# Homo sapiens USP54 Ubiquitin carboxyl-terminal hydrolase 54 [Q70EL1]

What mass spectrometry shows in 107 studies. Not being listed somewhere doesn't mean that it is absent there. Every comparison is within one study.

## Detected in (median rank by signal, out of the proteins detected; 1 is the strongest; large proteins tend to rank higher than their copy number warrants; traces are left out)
LNCaP AI cells; #540 of 6700 (1 study)
HEK293 Flp-In cells; #1400 of 8400 (1 study)
temporal cortex; #1200 of 5300 (1 study)
ARPE-19 cells; #2000 of 8300 (1 study)
prostate cancer cells; #2300 of 9600 (1 study)
skeletal muscle; #1700 of 5100 (1 study)
prostate tumor orthograft (Homo sapiens with Mus musculus); #1500 of 3000 (1 study)
kidney tubular epithelial cells; #2800 of 9200 (1 study)
substantia nigra; #2200 of 5000 (2 studies, 1300 to 3100)
LNCaP cells; #2600 of 6000 (5 studies, 420 to 5000)
D283 Med cells; #3800 of 9600 (1 study)
22Rv1 cells; #3200 of 6300 (4 studies, 2100 to 4400)
PC-3 cells; #3500 of 7500 (3 studies, 3200 to 4800)
white matter; #3400 of 6900 (1 study)
HEK293T cells; #3700 of 7600 (5 studies, 1500 to 5300)
A549 cells (Homo sapiens with Influenza A virus); #4000 of 8600 (1 study)
LS180 cells; #4600 of 11000 (1 study)
LGG275 astrocytoma cells; #3200 of 5300 (1 study)
A549 cells (Homo sapiens with Influenza B virus); #3300 of 5300 (1 study)
GP2d cells; #3700 of 6200 (1 study)
RCC4 cells; #3700 of 6300 (1 study)
hESC-derived organoids; #4000 of 7200 (1 study)
SK-MEL-2 cells; #4200 of 8000 (1 study)
esophagus; #3700 of 6000 (1 study)
MIA PaCa-2 cells; #4000 of 7000 (1 study)
U2OS cells; #4300 of 8300 (4 studies, 3600 to 6800)
KM12L4a cells; #3600 of 5600 (1 study)
OV81.2 cells; #4100 of 7200 (1 study)
MDA-MB-468 cells; #4600 of 8800 (2 studies, 4500 to 4600)
KM12 cells; #4100 of 6700 (1 study)
OV231 cells; #4300 of 7200 (1 study)
cerebral cortex; #4100 of 6200 (2 studies, 3700 to 4500)
HEK293 cells; #4900 of 8700 (3 studies, 4800 to 5600)
1321N1 cells; #5400 of 11000 (1 study)
HCT116 cells; #5200 of 9900 (2 studies, 4300 to 6100)
Huh7 cells; #5400 of 10000 (2 studies, 5100 to 5700)
SK-MEL-28 cells; #5500 of 11000 (1 study)
colon goblet cells; #4400 of 6800 (1 study)
embryoid bodies; #5200 of 9500 (1 study)
VCaP cells; #4500 of 7100 (1 study)
H441 cells; #4800 of 7600 (1 study)
cancer cell lines; #4700 of 7300 (1 study)
BT-20 cells; #4900 of 8100 (1 study)
iPSC-derived retinal pigment epithelium; #4800 of 7600 (1 study)
pericytes (Homo sapiens with Severe acute respiratory syndrome coronavirus 2); #4400 of 6500 (1 study)
brain; #4400 of 6300 (1 study)
T47D cells; #4600 of 6900 (1 study)
pericytes (Homo sapiens with Human immunodeficiency virus 1 with Severe acute respiratory syndrome coronavirus 2); #4500 of 6500 (1 study)
organotypic epidermis; #4600 of 6700 (1 study)
induced pluripotent stem cells; #5300 of 8800 (2 studies, 5100 to 5600)
BLM cells; #5100 of 7700 (1 study)
colon organoids; #5100 of 7400 (1 study)
K562 cells; #5200 of 7500 (1 study)
Flp-In T-REx 293 cells; #5500 of 8300 (1 study)
OVCAR-3 cells; #5700 of 8700 (2 studies, 4900 to 6400)
prefrontal cortex; #5700 of 8500 (1 study)
HT-1080 cells; #5600 of 8200 (1 study)
KYSE-270 cells; #5700 of 8300 (1 study)
SH-SY5Y cells; #6200 of 9400 (1 study)
NCI-H660 cells; #6300 of 9500 (1 study)

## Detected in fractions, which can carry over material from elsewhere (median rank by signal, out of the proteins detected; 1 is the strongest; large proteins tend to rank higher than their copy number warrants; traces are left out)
H1299 cells, nuclear inclusions; #840 of 3300 (1 study)

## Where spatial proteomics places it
centrosome; HEK293 cells
mitochondrial matrix; U251 cells
actin cytoskeleton; HEK293 cells

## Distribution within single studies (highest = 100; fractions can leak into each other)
prostate cancer cell lines 100, biliary tract cancer cell lines 65, endometrium cancer cell lines 48, stomach cancer cell lines 48, down to thyroid cancer cells 16
HCC1187 cells 100, HCC70 cells 82, SK-BR-3 cells 77, BT-549 cells 74, down to HCC1937 cells 54
T47D cells 100, HCC1419 cells 86, HCC1143 cells 74, HCC38 cells 61, down to MDA-MB-157 cells 51
HCC2157 cells 100, HCC1599 cells 71, SUM185PE cells 56, BT-549 cells 47, down to MDA-MB-453 cells 38
HEK293T cells 100, SK-N-AS cells 64, CAL-33 cells 59, Jurkat cells 40
SK-MEL-2 cells 100, BLM cells 54, K562 cells 44, NCI-H1975 cells 37, down to Jurkat cells 14

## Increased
human 22Rv1 prostate cancer cells vs human RWPE-1 benign prostate epithelial cells | 22Rv1 prostate cancer cells vs benign RWPE-1 cells, both in MEM | 3-fold (n=3)
human A673 Ewing sarcoma cells with doxycycline-inducible EWSR1-FLI1 shRNA | doxycycline-induced EWSR1-FLI1 knockdown vs untreated | 1.8-fold (n=3)
human neural stem cells differentiated in culture for 14 days vs human neural stem cells in culture | 14 days of differentiation (PBS) vs undifferentiated | quantified only in PBS (n=3)
human EW-3 Ewing sarcoma cells with doxycycline-inducible EWSR1-ERG shRNA | doxycycline-induced EWSR1-ERG knockdown vs untreated | 1.8-fold (n=3)
human HEK293T cells | MLN4924 vs DMSO in complete medium | 1.7-fold (n=4)
immortalized human KM155C25 skeletal muscle satellite cells | differentiation day 1 (24 h) vs proliferating myoblasts (day -1) | 1.9-fold (n=3)
immortalized human KM155C25 skeletal muscle satellite cells | differentiation day 2 (48 h) vs proliferating myoblasts (day -1) | 1.6-fold (n=3)
human LNCaP prostate cancer cells vs human RWPE-1 benign prostate epithelial cells | LNCaP prostate cancer cells vs benign RWPE-1 cells, both in MEM | 2.3-fold (n=3)
human LNCaP cells grown in charcoal-stripped serum medium | 10 nM R1881 vs ethanol vehicle | 2.6-fold (n=3)
human PC-3 prostate cancer cells | long-term zinc treatment vs untreated | 2.8-fold (n=3)
human PC3 prostate cancer cells vs human RWPE-1 benign prostate epithelial cells | PC3 prostate cancer cells vs benign RWPE-1 cells, both in MEM | 2.7-fold (n=3)
human RD-ES Ewing sarcoma cells with doxycycline-inducible EWSR1-FLI1 shRNA | doxycycline-induced EWSR1-FLI1 knockdown vs untreated | 1.8-fold (n=3)
human ReNcell neural stem cells differentiated into neurons | day 3 vs day 0 of neuronal induction, 2D culture | 1.6-fold (n=2)
human ReNcell neural stem cells differentiated into neurons | day 8 vs day 0 of neuronal induction, 2D culture | 1.9-fold (n=2)
human ReNcell neural stem cells differentiated into neurons | day 18 vs day 0 of neuronal induction, 2D culture | 1.8-fold (n=2)
human induced pluripotent stem cell-derived retinal pigment epithelium monolayers | 48 h after enzymatic dissociation vs undissociated monolayer | 1.6-fold (n=3)
post-mortem middle temporal lobe grey matter from human donors | late-onset Alzheimer's disease vs age-matched cognitively unimpaired older controls | 1.8-fold (n=31)
human VCaP prostate cancer cells after 2 days in hormone-deprived medium | 1 nM R1881 for 14 h vs DMSO | 1.6-fold (n=3)

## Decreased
human 22Rv1 prostate cancer cells | PeS-9 (4 µM, 48 h) vs DMSO vehicle | 1.8-fold (n=3)
human 22Rv1 prostate cancer cells expressing CRISPRi | PTGES3 CRISPRi knockdown vs control sgRNA | 1.6-fold (n=3)
human CHLA-10 Ewing sarcoma cells with doxycycline-inducible EWSR1-FLI1 shRNA | doxycycline-induced EWSR1-FLI1 knockdown vs untreated | 2.4-fold (n=3)
10-week cortical organoids differentiated from human induced pluripotent stem cells vs human induced pluripotent stem cells (UCLiOO017-A-1 line) | cortical organoids (IDMA medium) vs undifferentiated iPSCs | quantified only in iPSC (n=3)
human EW-22 Ewing sarcoma cells with doxycycline-inducible EWSR1-FLI1 shRNA | doxycycline-induced EWSR1-FLI1 knockdown vs untreated | 2.8-fold (n=3)
human HCT116 cells with auxin-inducible degron-tagged UPF1 | auxin-induced UPF1 depletion (24 h) vs DMSO | 1.7-fold (n=4)
human HEK293T cells | chronic heat stress 39 °C for 4 days vs 37 °C, Hsp90α knockout | 1.9-fold (n=3)
human HEK293T cells | MG132 vs DMSO in complete medium | 1.5-fold (n=4)
human HEK293T cells | MG132 vs DMSO in cysteine-free medium | 2-fold (n=4)
induced hepatocytes differentiated from human iPSCs in culture vs human induced pluripotent stem cells | induced hepatocytes vs iPSCs, both control | quantified only in iPSC control (n=5)
human induced pluripotent stem cells 201B7 vs human dermal fibroblasts HDF1388 in culture | iPSC 201B7 vs parental dermal fibroblasts | 1.5-fold (n=3)
human KOLF2.1J iPSCs differentiated into neurons in culture | day 3 of neuronal differentiation vs undifferentiated iPSCs | 2.3-fold (n=5)
human K029A melanoma cells | chronic BRAF-inhibitor resistant vs parental, both DMSO-treated | 2.5-fold (n=3)
human OMM2.5 uveal melanoma cells expressing Cas9 with a doxycycline-inducible CDS2 sgRNA | doxycycline-induced CDS2 knockout vs DMSO vehicle | 1.5-fold (n=3)
human PANC-1 pancreatic carcinoma cells | vvDD-IL2 vaccinia virus infection vs mock | 1.3-fold (n=4)
human PANC-1 pancreatic cancer cells | PRLX-93936 (500 nM, 10 h) vs DMSO | 1.7-fold (n=3)
human PaTu-8988T pancreatic cancer cells | 5 uM brequinar (24 h) vs DMSO | 1.4-fold (n=3)

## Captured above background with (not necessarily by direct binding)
anti-GFP pull-downs from human 293 cells | GFP-USP11(C318S) pull-down vs GFP alone | quantified only in USP11 C318S (n=3)
streptavidin pull-downs of biotinylated proteins from human cells with doxycycline-inducible TurboID fusions | RAF1 catalytic domain-TurboID vs GFP-TurboID, both serum starved for 20 h | 2-fold (n=3)
anti-IGF2BP3 or control IgG immunoprecipitates from human HCT116 cells | anti-IGF2BP3 pull-down with RNase wash vs control IgG, DMSO vehicle | 22-fold (n=3)
streptavidin pull-downs from human Flp-In T-REx HEK293 cells expressing BirA* fusion proteins, treated with tetracycline and biotin | EPHB6-BirA*-FLAG pull-down vs YFP-BirA*-FLAG control | quantified only in EPHB6 bait (n=3)
anti-GFP pull-downs from human HEK293T cells transiently expressing GFP-fusion proteins | GFP-TRIB3 pull-down vs GFP alone | 22-fold (n=3)
anti-GFP pull-downs from human HEK293T cells transiently expressing GFP-fusion proteins | GFP-TRIB3 N-terminal deletion pull-down vs GFP alone | 44-fold (n=3)
anti-GFP pull-downs from human HEK293T cells transiently expressing GFP-fusion proteins | GFP-TRIB3 C-terminal deletion pull-down vs GFP alone | 30-fold (n=3)
anti-GFP pull-downs from human HEK293T cells transiently expressing GFP-fusion proteins | GFP-TRIB2 pull-down vs GFP alone | 3.3-fold (n=3)
BioID streptavidin pull-downs from human HEK293T cells | TRMT112-BirA* pull-down vs BirA* alone | quantified only in TRMT112 WT (n=5)
streptavidin pull-downs of biotinylated proteins from human HEK-293T cells transduced with lentiviral constructs | TurboID::SQSTM1 pull-down vs TurboID alone | 28-fold (n=4)
streptavidin pull-downs of biotinylated proteins from human HEK293 T-REx cells expressing miniTurboID-V5 | PRICKLE2 miniTurboID vs miniTurboID alone | 4.1-fold (n=5)
streptavidin pull-downs of biotinylated proteins from human HEK293 T-REx cells expressing miniTurboID-V5 | PRICKLE3 miniTurboID vs miniTurboID alone | 10-fold (n=5)
streptavidin pull-downs from human HLF hepatocellular carcinoma cells expressing doxycycline-induced BirA-tagged proteins | BirA-alpha-catenin pull-down vs BirA empty vector | quantified only in BirA-CTNNA1 (n=3)

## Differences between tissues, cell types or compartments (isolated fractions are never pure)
Homo sapiens | PC3 vs 22RV1 cells, both vehicle controls in full medium | 1.8-fold lower (n=2)

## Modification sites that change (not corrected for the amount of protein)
S1036 phosphorylation (Q70EL1): human RPE1 epithelial cells | DYRK1B-SFB overexpression (doxycycline, 36 h) vs DYRK1B control line | 2-fold higher (n=2)
S1163 phosphorylation (Q70EL1): human HaCaT cells | 10% serum (10 min) vs untreated | 14-fold higher (n=4)
S1163 phosphorylation (Q70EL1): human ML-1 cells | 10% serum (10 min) vs untreated | 4-fold higher (n=4)
S1164 phosphorylation (Q70EL1): human HepG2 cells | 10% serum (10 min) vs untreated | 2.5-fold lower (n=4)
S1164 phosphorylation (Q70EL1): human ML-1 cells | 10% serum (10 min) vs untreated | 3.3-fold lower (n=4)
S1164 phosphorylation (Q70EL1): human OVCAR-8 ovarian cancer cells | brigatinib (2.5 µM, 24 h) vs untreated | 1.6-fold higher (n=3)
S14 phosphorylation (Q70EL1): human BT-474 cells | 10% serum (10 min) vs untreated | 3.4-fold lower (n=4)
S1420 phosphorylation (Q70EL1): human HaCaT cells | 10% serum (10 min) vs untreated | 2.2-fold higher (n=4)
S1420 phosphorylation (Q70EL1): human HCT116 cells | Salmonella infection (30 min) vs uninfected | 2.9-fold higher (n=3)
S1420 phosphorylation (Q70EL1): human HCT116 cells | Salmonella infection (2 h) vs uninfected | 2.2-fold higher (n=3)
S1420 phosphorylation (Q70EL1): human ML-1 cells | 10% serum (10 min) vs untreated | 6.2-fold higher (n=4)
S1420 phosphorylation (Q70EL1): human RPE1 epithelial cells | DYRK1B-SFB overexpression (doxycycline, 36 h) vs DYRK1B control line | 1.8-fold lower (n=2)
S1531 phosphorylation (Q70EL1): human 59M ovarian cancer cells | CT45 siRNA vs control siRNA, untreated | 1.8-fold lower (n=4)
S1531 phosphorylation (Q70EL1): human HCT116 cells | Salmonella infection (30 min) vs uninfected | 2.2-fold lower (n=3)
S1531 phosphorylation (Q70EL1): human HCT116 cells | Salmonella infection for 2 h vs 30 min | 1.8-fold higher (n=3)
S1531 phosphorylation (Q70EL1): human pluripotent stem cells differentiating into cerebral organoids | 4 days vs 0 min of differentiation | 1.6-fold lower (n=4)
S481 phosphorylation (Q70EL1): human NCI-H358 lung cancer cells | MRTX1257 (72 h) vs DMSO | 1.5-fold higher (n=4)
S582 phosphorylation (Q70EL1): human retinal pigment epithelial cells | USP7 inhibitor (2 h) vs untreated | 2.1-fold higher (n=3)
S582 phosphorylation (Q70EL1): human retinal pigment epithelial cells | USP7 inhibitor (4 h) vs untreated | 2.6-fold higher (n=2)
S582 phosphorylation (Q70EL1): human retinal pigment epithelial cells | okadaic acid vs untreated | 2.1-fold higher (n=3)
S603 phosphorylation (Q70EL1): human HCT116 cells | Salmonella infection (30 min) vs uninfected | 3.5-fold higher (n=3)
S603 phosphorylation (Q70EL1): human HCT116 cells | Salmonella infection (2 h) vs uninfected | 3.1-fold higher (n=3)
S632 phosphorylation (Q70EL1): human HaCaT cells | 10% serum (10 min) vs untreated | 3.6-fold lower (n=4)
S632 phosphorylation (Q70EL1): human pluripotent stem cells differentiating into cerebral organoids | 4 days vs 0 min of differentiation | 1.8-fold lower (n=4)
S671 phosphorylation (Q70EL1): human cardiac myocytes (HCM) in culture | 10% serum (10 min) vs untreated | 54-fold lower (n=4)
S671 phosphorylation (Q70EL1): human OVCAR-8 ovarian cancer cells | brigatinib (2.5 µM, 24 h) vs untreated | 1.5-fold higher (n=3)
S671 phosphorylation (Q70EL1): human PANC-1 pancreatic carcinoma cells | vvDD-IL2 vaccinia virus infection vs mock | 1.6-fold lower (n=4)
S671 phosphorylation (Q70EL1): human pluripotent stem cells differentiating into cerebral organoids | 4 days vs 0 min of differentiation | 1.5-fold lower (n=4)
S671 phosphorylation (Q70EL1): human pluripotent stem cells differentiating into cerebral organoids | 8 days vs 0 min of differentiation | 1.4-fold lower (n=4)
S988 phosphorylation (Q70EL1): human HaCaT cells | 10% serum (10 min) vs untreated | 11-fold lower (n=4)